## RHTO_04673 – Differentiation regulator, Nrd1 in Rhodotorula toruloides

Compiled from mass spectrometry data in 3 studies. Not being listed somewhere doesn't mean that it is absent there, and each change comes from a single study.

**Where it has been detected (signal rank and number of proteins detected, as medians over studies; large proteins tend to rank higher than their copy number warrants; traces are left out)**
• cultured cells | rank 600 of 2800 (3 studies, 280 to 1400)

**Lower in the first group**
• 120 h stationary phase vs 48 h exponential phase [Rhodotorula toruloides cells grown on xylose in batch bioreactors]: 2x (n=3)
• 168 h late stationary phase vs 48 h exponential phase [Rhodotorula toruloides cells grown on xylose in batch bioreactors]: 2.6x (n=3)